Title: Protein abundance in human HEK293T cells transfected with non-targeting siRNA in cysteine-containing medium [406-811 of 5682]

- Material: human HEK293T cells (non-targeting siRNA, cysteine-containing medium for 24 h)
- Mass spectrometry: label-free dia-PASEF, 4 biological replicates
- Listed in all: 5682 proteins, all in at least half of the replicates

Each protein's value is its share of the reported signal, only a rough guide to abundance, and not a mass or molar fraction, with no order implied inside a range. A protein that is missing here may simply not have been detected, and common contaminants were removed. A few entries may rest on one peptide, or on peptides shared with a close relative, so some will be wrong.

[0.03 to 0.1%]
ANXA5 (Annexin A5) [P08758]; ARHGDIA (Rho GDP-dissociation inhibitor 1) [P52565]; ATF1 (Cyclic AMP-dependent transcription factor ATF-1) [P18846]; ATXN7L3B (Ataxin-7-like protein 3B) [Q96GX2]; CAST (Calpastatin) [P20810]; CCDC43 (Coiled-coil domain-containing protein 43) [Q96MW1]; CCT5 (T-complex protein 1 subunit epsilon) [P48643]; CCT8 (T-complex protein 1 subunit theta) [P50990]; CD2BP2 (CD2 antigen cytoplasmic tail-binding protein 2) [O95400]; CFDP1 (Craniofacial development protein 1) [Q9UEE9]; CHCHD3 (MICOS complex subunit MIC19) [Q9NX63]; CHCHD4 (Mitochondrial intermembrane space import and assembly protein 40) [Q8N4Q1]; CHCHD7 (Coiled-coil-helix-coiled-coil-helix domain-containing protein 7) [Q9BUK0]; CKS1B (Cyclin-dependent kinases regulatory subunit 1) [P61024]; CMC1 (COX assembly mitochondrial protein homolog) [Q7Z7K0]; CNN3 (Calponin-3) [Q15417].
CRKL (Crk-like protein) [P46109]; CSTF2T (Cleavage stimulation factor subunit 2 tau variant) [Q9H0L4]; CTSD (Cathepsin D) [P07339]; CWC15 (Spliceosome-associated protein CWC15 homolog) [Q9P013]; CYCS (Cytochrome c) [P99999]; DBNL (Drebrin-like protein) [Q9UJU6]; DCTN1 (Dynactin subunit 1) [Q14203]; DDAH1 (N(G),N(G)-dimethylarginine dimethylaminohydrolase 1) [O94760]; DDX39B (Spliceosome RNA helicase DDX39B) [Q13838]; DEK (Protein DEK) [P35659]; DHX9 (ATP-dependent RNA helicase A) [Q08211]; DNPH1 (5-hydroxymethyl-dUMP N-hydrolase) [O43598]; DYNC1LI2 (Cytoplasmic dynein 1 light intermediate chain 2) [O43237]; EIF3A (Eukaryotic translation initiation factor 3 subunit A) [Q14152]; EIF3G (Eukaryotic translation initiation factor 3 subunit G) [O75821]; EIF4A3 (Eukaryotic initiation factor 4A-III) [P38919].
EIF4G1 (Eukaryotic translation initiation factor 4 gamma 1) [Q04637]; ELOC (Elongin-C) [Q15369]; EMD (Emerin) [P50402]; ENAH (Protein enabled homolog) [Q8N8S7]; FDPS (Farnesyl pyrophosphate synthase) [P14324]; FNBP4 (Formin-binding protein 4) [Q8N3X1]; G3BP1 (Ras GTPase-activating protein-binding protein 1) [Q13283]; GMFB (Glia maturation factor beta) [P60983]; GRN (Progranulin) [P28799]; GSPT2 (Eukaryotic peptide chain release factor GTP-binding subunit ERF3B) [Q8IYD1]; GSTP1 (Glutathione S-transferase P) [P09211]; GTF2F1 (General transcription factor IIF subunit 1) [P35269]; H1-0 (Histone H1.0) [P07305]; HMGA2 (High mobility group protein HMGI-C) [P52926]; HMGN3 (High mobility group nucleosome-binding domain-containing protein 3) [Q15651]; HNRNPL (Heterogeneous nuclear ribonucleoprotein L) [P14866].
HTATSF1 (17S U2 SnRNP complex component HTATSF1) [O43719]; IMPDH2 (Inosine-5'-monophosphate dehydrogenase 2) [P12268]; INA (Alpha-internexin) [Q16352]; IRS4 (Insulin receptor substrate 4) [O14654]; LAMTOR5 (Ragulator complex protein LAMTOR5) [O43504]; LASP1 (LIM and SH3 domain protein 1) [Q14847]; LMNA (Prelamin-A/C) [P02545]; LRRFIP1 (Leucine-rich repeat flightless-interacting protein 1) [Q32MZ4]; LSM5 (U6 snRNA-associated Sm-like protein LSm5) [Q9Y4Y9]; LUC7L3 (Luc7-like protein 3) [O95232]; LZIC (Protein LZIC) [Q8WZA0]; MAZ (Myc-associated zinc finger protein) [P56270]; MCFD2 (Multiple coagulation factor deficiency protein 2) [Q8NI22]; MDH1 (Malate dehydrogenase, cytoplasmic) [P40925]; MDH2 (Malate dehydrogenase, mitochondrial) [P40926]; MIX23 (Protein MIX23) [Q4VC31].
MYCBP (c-Myc-binding protein) [Q99417]; MYH10 (Myosin-10) [P35580]; NENF (Neudesin) [Q9UMX5]; NHERF1 (Na(+)/H(+) exchange regulatory cofactor NHE-RF1) [O14745]; NSMCE2 (E3 SUMO-protein ligase NSE2) [Q96MF7]; NUDC (Nuclear migration protein nudC) [Q9Y266]; NUP62 (Nuclear pore glycoprotein p62) [P37198]; NUTF2 (Nuclear transport factor 2) [P61970]; PARP1 (Poly [ADP-ribose] polymerase 1) [P09874]; PCBP2 (Poly(rC)-binding protein 2) [Q15366]; PDIA4 (Protein disulfide-isomerase A4) [P13667]; PEA15 (Astrocytic phosphoprotein PEA-15) [Q15121]; PFDN5 (Prefoldin subunit 5) [Q99471]; POLR1D (DNA-directed RNA polymerases I and III subunit RPAC2) [P0DPB6]; POLR2F (DNA-directed RNA polymerases I, II, and III subunit RPABC2) [P61218]; PPIF (Peptidyl-prolyl cis-trans isomerase F, mitochondrial) [P30405].
PQBP1 (Polyglutamine-binding protein 1) [O60828]; PSIP1 (PC4 and SFRS1-interacting protein) [O75475]; PSME3 (Proteasome activator complex subunit 3) [P61289]; PWP1 (Periodic tryptophan protein 1 homolog) [Q13610]; PYM1 (Partner of Y14 and mago) [Q9BRP8]; RACK1 (Small ribosomal subunit protein RACK1) [P63244]; RPL11 (Large ribosomal subunit protein uL5) [P62913]; RPL12 (Large ribosomal subunit protein uL11) [P30050]; RPL19 (Large ribosomal subunit protein eL19) [P84098]; RPL22 (Large ribosomal subunit protein eL22) [P35268]; RPL27A (Large ribosomal subunit protein uL15) [P46776]; RPL36AL (Ribosomal protein eL42-like) [Q969Q0]; RPL5 (Large ribosomal subunit protein uL18) [P46777]; RPL7A (Large ribosomal subunit protein eL8) [P62424]; RPLP0 (Large ribosomal subunit protein uL10) [P05388]; RPS11 (Small ribosomal subunit protein uS17) [P62280].
RPS20 (Small ribosomal subunit protein uS10) [P60866]; RPS3A (Small ribosomal subunit protein eS1) [P61247]; RPS5 (Small ribosomal subunit protein uS7) [P46782]; RPS6 (Small ribosomal subunit protein eS6) [P62753]; RRP15 (RRP15-like protein) [Q9Y3B9]; RRS1 (Ribosome biogenesis regulatory protein homolog) [Q15050]; SAFB2 (Scaffold attachment factor B2) [Q14151]; SF3B1 (Splicing factor 3B subunit 1) [O75533]; SH3BGRL3 (SH3 domain-binding glutamic acid-rich-like protein 3) [Q9H299]; SH3GL1 (Endophilin-A2) [Q99961]; SNU13 (NHP2-like protein 1) [P55769]; SRI (Sorcin) [P30626]; SRRM1 (Serine/arginine repetitive matrix protein 1) [Q8IYB3]; STX7 (Syntaxin-7) [O15400]; SUB1 (Activated RNA polymerase II transcriptional coactivator p15) [P53999]; TCEA1 (Transcription elongation factor A protein 1) [P23193].
TTC1 (Tetratricopeptide repeat protein 1) [Q99614]; TXN2 (Thioredoxin, mitochondrial) [Q99757]; UBQLN2 (Ubiquilin-2) [Q9UHD9]; UFM1 (Ubiquitin-fold modifier 1) [P61960]; UVRAG (UV radiation resistance-associated gene protein) [Q9P2Y5]; VAPB (Vesicle-associated membrane protein-associated protein B/C) [O95292]; VCP (Transitional endoplasmic reticulum ATPase) [P55072]; VEZF1 (Vascular endothelial zinc finger 1) [Q14119]; WBP2 (WW domain-binding protein 2) [Q969T9]; XRCC5 (X-ray repair cross-complementing protein 5) [P13010]; YWHAH (14-3-3 protein eta) [Q04917]; ZC3H11A (Zinc finger CCCH domain-containing protein 11A) [O75152]; ZC3H15 (Zinc finger CCCH domain-containing protein 15) [Q8WU90].

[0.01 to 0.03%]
AAMDC (Mth938 domain-containing protein) [Q9H7C9]; AAMP (Angio-associated migratory cell protein) [Q13685]; ACLY (ATP-citrate synthase) [P53396]; ACTB (Actin, cytoplasmic 1) [P60709]; ACTN4 (Alpha-actinin-4) [O43707]; ADRM1 (Proteasomal ubiquitin receptor ADRM1) [Q16186]; AHCY (Adenosylhomocysteinase) [P23526]; AIMP1 (Aminoacyl tRNA synthase complex-interacting multifunctional protein 1) [Q12904]; AKAP12 (A-kinase anchor protein 12) [Q02952]; APRT (Adenine phosphoribosyltransferase) [P07741]; ARF1 (ADP-ribosylation factor 1) [P84077]; ARGLU1 (Arginine and glutamate-rich protein 1) [Q9NWB6]; ARL3 (ADP-ribosylation factor-like protein 3) [P36405]; ARL6IP4 (ADP-ribosylation factor-like protein 6-interacting protein 4) [Q66PJ3]; ATP5F1A (ATP synthase F(1) complex subunit alpha, mitochondrial) [P25705]; ATXN2L (Ataxin-2-like protein) [Q8WWM7]; BACC1 (BPTF-associated chromatin complex component 1) [Q8IXM2].
BAG2 (BAG family molecular chaperone regulator 2) [O95816]; BAG3 (BAG family molecular chaperone regulator 3) [O95817]; BCAP31 (B-cell receptor-associated protein 31) [P51572]; BCAS2 (Pre-mRNA-splicing factor SPF27) [O75934]; BID (BH3-interacting domain death agonist) [P55957]; BOD1L1 (Biorientation of chromosomes in cell division protein 1-like 1) [Q8NFC6]; BSG (Basigin) [P35613]; C11orf98 (Uncharacterized protein C11orf98) [E9PRG8]; C12orf57 (Protein C10) [Q99622]; C19orf53 (Leydig cell tumor 10 kDa protein homolog) [Q9UNZ5]; CACYBP (Calcyclin-binding protein) [Q9HB71]; CALD1 (Caldesmon) [Q05682]; CAPZA1 (F-actin-capping protein subunit alpha-1) [P52907]; CAPZB (F-actin-capping protein subunit beta) [P47756]; CBFB (Core-binding factor subunit beta) [Q13951]; CCDC12 (Coiled-coil domain-containing protein 12) [Q8WUD4]; CCDC6 (Coiled-coil domain-containing protein 6) [Q16204].
CCDC86 (Coiled-coil domain-containing protein 86) [Q9H6F5]; CCDC97 (Coiled-coil domain-containing protein 97) [Q96F63]; CCS (Copper chaperone for superoxide dismutase) [O14618]; CCT2 (T-complex protein 1 subunit beta) [P78371]; CCT3 (T-complex protein 1 subunit gamma) [P49368]; CCT4 (T-complex protein 1 subunit delta) [P50991]; CCT6A (T-complex protein 1 subunit zeta) [P40227]; CCT7 (T-complex protein 1 subunit eta) [Q99832]; CDC37 (Hsp90 co-chaperone Cdc37) [Q16543]; CDC5L (Cell division cycle 5-like protein) [Q99459]; CETN2 (Centrin-2) [P41208]; CHERP (Calcium homeostasis endoplasmic reticulum protein) [Q8IWX8]; CHMP1A (Charged multivesicular body protein 1a) [Q9HD42]; CKS2 (Cyclin-dependent kinases regulatory subunit 2) [P33552]; CMC2 (COX assembly mitochondrial protein 2 homolog) [Q9NRP2]; CMC4 (Cx9C motif-containing protein 4) [P56277]; COA7 (Cytochrome c oxidase assembly factor 7) [Q96BR5].
COX4I1 (Cytochrome c oxidase subunit 4 isoform 1, mitochondrial) [P13073]; CPSF6 (Cleavage and polyadenylation specificity factor subunit 6) [Q16630]; CTSB (Cathepsin B) [P07858]; CTSL (Procathepsin L) [P07711]; DDAH2 (Putative hydrolase DDAH2) [O95865]; DDX21 (Nucleolar RNA helicase 2) [Q9NR30]; DDX3X (ATP-dependent RNA helicase DDX3X) [O00571]; DMTF1 (Cyclin-D-binding Myb-like transcription factor 1) [Q9Y222]; DNAJA2 (DnaJ homolog subfamily A member 2) [O60884]; DNAJB1 (DnaJ homolog subfamily B member 1) [P25685]; DNASE2 (Deoxyribonuclease-2-alpha) [O00115]; DRAP1 (Dr1-associated corepressor) [Q14919]; DYNC1H1 (Cytoplasmic dynein 1 heavy chain 1) [Q14204]; DYNC1I2 (Cytoplasmic dynein 1 intermediate chain 2) [Q13409]; DYNLL1 (Dynein light chain 1, cytoplasmic) [P63167]; ECHS1 (Enoyl-CoA hydratase, mitochondrial) [P30084]; EEA1 (Early endosome antigen 1) [Q15075].
EIF3I (Eukaryotic translation initiation factor 3 subunit I) [Q13347]; EPB41L2 (Band 4.1-like protein 2) [O43491]; EZR (Ezrin) [P15311]; FAM50A (Protein FAM50A) [Q14320]; FHL1 (Four and a half LIM domains protein 1) [Q13642]; FIP1L1 (Pre-mRNA 3'-end-processing factor FIP1) [Q6UN15]; FKBP2 (Peptidyl-prolyl cis-trans isomerase FKBP2) [P26885]; FKBP4 (Peptidyl-prolyl cis-trans isomerase FKBP4) [Q02790]; FLNA (Filamin-A) [P21333]; GANAB (Neutral alpha-glucosidase AB) [Q14697]; GDI2 (Rab GDP dissociation inhibitor beta) [P50395]; GLOD4 (Glyoxalase domain-containing protein 4) [Q9HC38]; GLRX3 (Glutaredoxin-3) [O76003]; GLRX5 (Glutaredoxin-related protein 5, mitochondrial) [Q86SX6]; GNS (N-acetylglucosamine-6-sulfatase) [P15586]; GOLGA4 (Golgin subfamily A member 4) [Q13439]; GORASP2 (Golgi reassembly-stacking protein 2) [Q9H8Y8].
GPI (Glucose-6-phosphate isomerase) [P06744]; GRB2 (Growth factor receptor-bound protein 2) [P62993]; GSPT1 (Eukaryotic peptide chain release factor GTP-binding subunit ERF3A) [P15170]; GTF2A1 (Transcription initiation factor IIA subunit 1) [P52655]; H1-10 (Histone H1.10) [Q92522]; HDGFL3 (Hepatoma-derived growth factor-related protein 3) [Q9Y3E1]; HEXIM1 (Protein HEXIM1) [O94992]; HINT2 (Adenosine 5'-monophosphoramidase HINT2) [Q9BX68]; HIRIP3 (HIRA-interacting protein 3) [Q9BW71]; HLA-C (HLA class I histocompatibility antigen, C alpha chain) [P10321]; HNRNPH3 (Heterogeneous nuclear ribonucleoprotein H3) [P31942]; HNRNPR (Heterogeneous nuclear ribonucleoprotein R) [O43390]; HSBP1 (Heat shock factor-binding protein 1) [O75506]; HSPB1 (Heat shock protein beta-1) [P04792]; HSPH1 (Heat shock protein 105 kDa) [Q92598]; IK (Protein Red) [Q13123]; ILF3 (Interleukin enhancer-binding factor 3) [Q12906].
IRF2BP2 (Interferon regulatory factor 2-binding protein 2) [Q7Z5L9]; KHDRBS1 (KH domain-containing, RNA-binding, signal transduction-associated protein 1) [Q07666]; KPNA2 (Importin subunit alpha-1) [P52292]; KPNB1 (Importin subunit beta-1) [Q14974]; KRI1 (Protein KRI1 homolog) [Q8N9T8]; LAMP1 (Lysosome-associated membrane glycoprotein 1) [P11279]; LARP1 (La-related protein 1) [Q6PKG0]; LBR (Delta(14)-sterol reductase LBR) [Q14739]; LIN7C (Protein lin-7 homolog C) [Q9NUP9]; LLPH (Protein LLP homolog) [Q9BRT6]; LMNB2 (Lamin-B2) [Q03252]; LRPAP1 (Alpha-2-macroglobulin receptor-associated protein) [P30533]; LRRC59 (Leucine-rich repeat-containing protein 59) [Q96AG4]; LTV1 (Protein LTV1 homolog) [Q96GA3]; LUC7L (Putative RNA-binding protein Luc7-like 1) [Q9NQ29]; MAD2L1 (Mitotic spindle assembly checkpoint protein MAD2A) [Q13257]; MAGI1 (Membrane-associated guanylate kinase, WW and PDZ domain-containing protein 1) [Q96QZ7].
MAP7D3 (MAP7 domain-containing protein 3) [Q8IWC1]; MBD3 (Methyl-CpG-binding domain protein 3) [O95983]; MCM3 (DNA replication licensing factor MCM3) [P25205]; MESD (LRP chaperone MESD) [Q14696]; MFAP1 (Microfibrillar-associated protein 1) [P55081]; MMTAG2 (Multiple myeloma tumor-associated protein 2) [Q9BU76]; MPHOSPH10 (U3 small nucleolar ribonucleoprotein protein MPP10) [O00566]; MPHOSPH6 (M-phase phosphoprotein 6) [Q99547]; MRFAP1 (MORF4 family-associated protein 1) [Q9Y605]; MRPL50 (Large ribosomal subunit protein mL50) [Q8N5N7]; MRPL54 (Large ribosomal subunit protein mL54) [Q6P161]; MSN (Moesin) [P26038]; MTDH (Protein LYRIC) [Q86UE4]; MYL3/MYL1 (Myosin light chain 3) [P08590]; NDRG1 (Protein NDRG1) [Q92597]; NDUFS6 (NADH dehydrogenase [ubiquinone] iron-sulfur protein 6, mitochondrial) [O75380]; NFYB (Nuclear transcription factor Y subunit beta) [P25208].
NOL7 (U3 small nucleolar RNA-associated protein NOL7) [Q9UMY1]; NOP16 (Nucleolar protein 16) [Q9Y3C1]; NPC2 (NPC intracellular cholesterol transporter 2) [P61916]; NSFL1C (NSFL1 cofactor p47) [Q9UNZ2]; NUCB1 (Nucleobindin-1) [Q02818]; NUCB2 (Nucleobindin-2) [P80303]; NUDCD2 (NudC domain-containing protein 2) [Q8WVJ2]; NUFIP2 (FMR1-interacting protein NUFIP2) [Q7Z417]; NUMA1 (Nuclear mitotic apparatus protein 1) [Q14980]; NUP50 (Nuclear pore complex protein Nup50) [Q9UKX7]; OXR1 (Oxidation resistance protein 1) [Q8N573]; PA2G4 (Proliferation-associated protein 2G4) [Q9UQ80]; PABPC4 (Polyadenylate-binding protein 4) [Q13310]; PAWR (PRKC apoptosis WT1 regulator protein) [Q96IZ0]; PBDC1 (Protein PBDC1) [Q9BVG4]; PCBD1 (Pterin-4-alpha-carbinolamine dehydratase) [P61457]; PCM1 (Pericentriolar material 1 protein) [Q15154].
PDIA6 (Protein disulfide-isomerase A6) [Q15084]; PEX19 (Peroxisomal biogenesis factor 19) [P40855]; PFN2 (Profilin-2) [P35080]; PLIN3 (Perilipin-3) [O60664]; PLS3 (Plastin-3) [P13797]; PNN (Pinin) [Q9H307]; PNPO (Pyridoxine-5'-phosphate oxidase) [Q9NVS9]; POLE4 (DNA polymerase epsilon subunit 4) [Q9NR33]; POLR2I (DNA-directed RNA polymerase II subunit RPB9) [P36954]; PPHLN1 (Periphilin-1) [Q8NEY8]; PPIAL4A (Peptidyl-prolyl cis-trans isomerase A-like 4A) [Q9Y536]; PPIB (Peptidyl-prolyl cis-trans isomerase B) [P23284]; PPIG (Peptidyl-prolyl cis-trans isomerase G) [Q13427]; PPP1R14B (Protein phosphatase 1 regulatory subunit 14B) [Q96C90]; PPP1R2 (Protein phosphatase inhibitor 2) [P41236]; PPP1R8 (Nuclear inhibitor of protein phosphatase 1) [Q12972]; PPP3R1 (Calcineurin subunit B type 1) [P63098].
PRCC (Proline-rich protein PRCC) [Q92733]; PRDX4 (Peroxiredoxin-4) [Q13162]; PRPF40A (Pre-mRNA-processing factor 40 homolog A) [O75400]; PRRC2A (Protein PRRC2A) [P48634]; PRRC2C (Protein PRRC2C) [Q9Y520]; PSMA1 (Proteasome subunit alpha type-1) [P25786]; PSMB6 (Proteasome subunit beta type-6) [P28072]; PSMC3 (26S proteasome regulatory subunit 6A) [P17980]; PSMD10 (26S proteasome non-ATPase regulatory subunit 10) [O75832]; PSMD9 (26S proteasome non-ATPase regulatory subunit 9) [O00233]; PSME1 (Proteasome activator complex subunit 1) [Q06323]; PSME3IP1 (PSME3-interacting protein) [Q9GZU8]; PSPC1 (Paraspeckle component 1) [Q8WXF1]; PTRHD1 (Putative peptidyl-tRNA hydrolase PTRHD1) [Q6GMV3]; PUM1 (Pumilio homolog 1) [Q14671]; PUM2 (Pumilio homolog 2) [Q8TB72]; RABIF (Guanine nucleotide exchange factor MSS4) [P47224].
RANBP3 (Ran-binding protein 3) [Q9H6Z4]; RANGAP1 (Ran GTPase-activating protein 1) [P46060]; RBFOX2 (RNA binding protein fox-1 homolog 2) [O43251]; RBM14 (RNA-binding protein 14) [Q96PK6]; RBM15 (RNA-binding protein 15) [Q96T37]; RBM17 (Splicing factor 45) [Q96I25]; RNASEH2C (Ribonuclease H2 subunit C) [Q8TDP1]; RNF2 (E3 ubiquitin-protein ligase RING2) [Q99496]; RNH1 (Ribonuclease inhibitor) [P13489]; RPL10A (Large ribosomal subunit protein uL1) [P62906]; RPL21 (Large ribosomal subunit protein eL21) [P46778]; RPL26 (Large ribosomal subunit protein uL24) [P61254]; RPL28 (Large ribosomal subunit protein eL28) [P46779]; RPL30 (Large ribosomal subunit protein eL30) [P62888]; RPL35 (Large ribosomal subunit protein uL29) [P42766]; RPL6 (Large ribosomal subunit protein eL6) [Q02878]; RPL7 (Large ribosomal subunit protein uL30) [P18124].
RPS13 (Small ribosomal subunit protein uS15) [P62277]; RPS15 (Small ribosomal subunit protein uS19) [P62841]; RPS15A (Small ribosomal subunit protein uS8) [P62244]; RPS17 (Small ribosomal subunit protein eS17) [P08708]; RPS18 (Small ribosomal subunit protein uS13) [P62269]; RPS27 (Small ribosomal subunit protein eS27) [P42677]; RPS3 (Small ribosomal subunit protein uS3) [P23396]; RPS4X (Small ribosomal subunit protein eS4, X isoform) [P62701]; RPS7 (Small ribosomal subunit protein eS7) [P62081]; RPS8 (Small ribosomal subunit protein eS8) [P62241]; RRBP1 (Ribosome-binding protein 1) [Q9P2E9]; RRP1B (Ribosomal RNA processing protein 1 homolog B) [Q14684]; RWDD1 (RWD domain-containing protein 1) [Q9H446]; S100A10 (Protein S100-A10) [P60903]; SAP18 (Histone deacetylase complex subunit SAP18) [O00422]; SAP30BP (SAP30-binding protein) [Q9UHR5]; SART1 (U4/U6.U5 tri-snRNP-associated protein 1) [O43290].
SCRN1 (Secernin-1) [Q12765]; SDF2L1 (Stromal cell-derived factor 2-like protein 1) [Q9HCN8]; SERF2 (Small EDRK-rich factor 2) [P84101]; SF3A1 (Splicing factor 3A subunit 1) [Q15459]; SF3B3 (Splicing factor 3B subunit 3) [Q15393]; SLIRP (SRA stem-loop-interacting RNA-binding protein, mitochondrial) [Q9GZT3]; SLX9 (Ribosome biogenesis protein SLX9 homolog) [Q9NSI2]; SNAP29 (Synaptosomal-associated protein 29) [O95721]; SNCA (Alpha-synuclein) [P37840]; SNRPA1 (U2 small nuclear ribonucleoprotein A') [P09661]; SNW1 (SNW domain-containing protein 1) [Q13573]; SPAG7 (Sperm-associated antigen 7) [O75391]; SPC24 (Kinetochore protein Spc24) [Q8NBT2]; SPTAN1 (Spectrin alpha chain, non-erythrocytic 1) [Q13813]; SS18 (Protein SSXT) [Q15532]; SSB (Lupus La protein) [P05455]; SSRP1 (FACT complex subunit SSRP1) [Q08945].
STAM (Signal transducing adapter molecule 1) [Q92783]; STRAP (Serine-threonine kinase receptor-associated protein) [Q9Y3F4]; STUB1 (E3 ubiquitin-protein ligase CHIP) [Q9UNE7]; SUGT1 (Protein SGT1 homolog) [Q9Y2Z0]; SUMF2 (Inactive C-alpha-formylglycine-generating enzyme 2) [Q8NBJ7]; SURF6 (Surfeit locus protein 6) [O75683]; SYAP1 (Synapse-associated protein 1) [Q96A49]; TCP1 (T-complex protein 1 subunit alpha) [P17987]; TERF2IP (Telomeric repeat-binding factor 2-interacting protein 1) [Q9NYB0]; TIMM9 (Mitochondrial import inner membrane translocase subunit Tim9) [Q9Y5J7]; TKT (Transketolase) [P29401]; TLN1 (Talin-1) [Q9Y490]; TMOD3 (Tropomodulin-3) [Q9NYL9]; TPD52 (Tumor protein D52) [P55327]; TPR (Nucleoprotein TPR) [P12270]; TRIAP1 (TP53-regulated inhibitor of apoptosis 1) [O43715]; TSR2 (Pre-rRNA-processing protein TSR2 homolog) [Q969E8].
TSSC4 (U5 small nuclear ribonucleoprotein TSSC4) [Q9Y5U2]; TXLNA (Alpha-taxilin) [P40222]; U2AF2 (Splicing factor U2AF 65 kDa subunit) [P26368]; U2SURP (U2 snRNP-associated SURP motif-containing protein) [O15042]; UBA1 (Ubiquitin-like modifier-activating enzyme 1) [P22314]; UBE2E2 (Ubiquitin-conjugating enzyme E2 E2) [Q96LR5]; UBE2V2 (Ubiquitin-conjugating enzyme E2 variant 2) [Q15819]; UBL4A (Ubiquitin-like protein 4A) [P11441]; UBXN1 (UBX domain-containing protein 1) [Q04323]; UPF3B (Regulator of nonsense transcripts 3B) [Q9BZI7]; VDAC1 (Non-selective voltage-gated ion channel VDAC1) [P21796]; VDAC2 (Non-selective voltage-gated ion channel VDAC2) [P45880]; WASL (Actin nucleation-promoting factor WASL) [O00401]; WBP11 (WW domain-binding protein 11) [Q9Y2W2]; XRCC6 (X-ray repair cross-complementing protein 6) [P12956]; YTHDF2 (YTH domain-containing family protein 2) [Q9Y5A9]; YY1 (Transcriptional repressor protein YY1) [P25490].
ZIM3 (Zinc finger imprinted 3) [Q96PE6]; ZMAT2 (Zinc finger matrin-type protein 2) [Q96NC0]; ZNF326 (DBIRD complex subunit ZNF326) [Q5BKZ1]; ZNF428 (Zinc finger protein 428) [Q96B54]; ZNF703 (Zinc finger protein 703) [Q9H7S9]; ZNF706 (Zinc finger protein 706) [Q9Y5V0]; ZNRD2 (Protein ZNRD2) [O60232]; ZPR1 (Zinc finger protein ZPR1) [O75312]; ZYX (Zyxin) [Q15942].